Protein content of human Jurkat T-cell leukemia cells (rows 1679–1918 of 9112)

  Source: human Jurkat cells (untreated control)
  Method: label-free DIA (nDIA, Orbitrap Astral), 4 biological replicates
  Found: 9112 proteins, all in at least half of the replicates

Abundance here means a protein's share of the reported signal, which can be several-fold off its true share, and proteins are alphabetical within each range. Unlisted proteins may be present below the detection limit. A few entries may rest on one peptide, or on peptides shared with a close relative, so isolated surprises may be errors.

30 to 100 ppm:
AAAS; AARSD1; ACAA1; ACADVL; ACTBL2; AGK; ALDH3B1; AMPD2; AP2S1; AP3D1; AP3S1; APOO; AQR; ARFIP1; ARHGEF1; ARHGEF2; ARHGEF6; ARL8B; ARPC1A; ATG3; ATP6V1C1; ATP6V1F; BCAS2; C12orf57; CAPNS2; CASP6; CCDC43; CCDC47.
CCDC86; CCNK; CEBPZ; CELF1; CHCHD1; CHMP4A; CISD2; CLPP; CMAS; CNOT9; COLGALT1; COPS5; CWF19L1; DCTN1; DDX24; DDX56; DENR; DHPS; DHX16; DNAAF5; DRAP1; EHD1; EIPR1; ELP3; ENO2; EPB41L2; EPHX1; EPS15L1.
ERAP1; ERLIN1; EVL; EXOSC10; EXOSC2; EXOSC6; EXOSC7; EXOSC8; FAM120A; FAM98A; FXN; GALNT2; GCDH; GCLM; GFPT1; GFPT2; GIMAP7; GMFB; GNA11; GPKOW; GRAP2; GSK3B; GYS1; HDHD5; HEBP2; HESX1; HGH1; HMOX2.
HTT; IMP3; ITGB1; KDM1A; KIF2C; KIFC1; KPNA5; KRT18; LARP4; LOC102724159; LRRFIP1; MAGOH; MAGT1; MAK16; MAP2K1; MAPK15; MAPK1IP1L; MAPRE2; MBOAT7; MDN1; MOGS; MOV10; MPST; MRPL1; MRPL14; MRPL18; MRPL24; MRPL3.
MRPL37; MRPL39; MRPL41; MRPL50; MRPL58; MRPS28; MRPS34; MSI2; MTX2; MVD; MYADM; NBEAL1; NCAPH; NCLN; NDUFA11; NDUFB1; NEK7; NELFE; NFS1; NOC3L; NOL11; NOP16; NOP53; NOSIP; NQO1; NUDCD1; NUP133; NUP160.
NUP43; NUP98; OSBPL5; OSBPL9; PACSIN2; PAF1; PAIP1; PAK1IP1; PBK; PCM1; PDCD11; PDE6D; PDLIM5; PDXP; PEF1; PLBD2; PLEC; PMM2; PNO1; PNPLA8; POLA1; POLE3; POLR1D; POLR2G; PPIE; PPP1R10; PPP3R1; PPT1.
PRKCE; PRKRA; PRPS1; PRPSAP2; PRRC2A; PSAP; PTBP3; PTRH2; PUS7; PWP1; QTRT1; RAB6A; RABGGTA; RB1; RBM12; RBM17; RBM4; RCL1; RCSD1; RFC3; RNASEH2B; RNF213; RPF2; RPS29; RRP15; RTCA; RUNX1; RWDD1.
SAE1; SAMM50; SCAMP2; SEC23A; SEC24C; SEC24D; SEC61A2; SH3GLB1; SLC25A24; SMAP; SMC1A; SMC3; SMNDC1; SNAP91; STAT3; SUCLA2; SYMPK; SYPL1; TBC1D15; TBCD; TBCE; TBRG4; THOC1; TKTL2; TMUB1; TMX3; TPM1; TPMT.
TRMT61A; TSFM; TSG101; TSNAX; TTC9C; UBFD1; UBL5; UGGT1; UNC45A; UTP18; UTP4; VPS26B; WDR18; WDR74; YARS2; ZW10.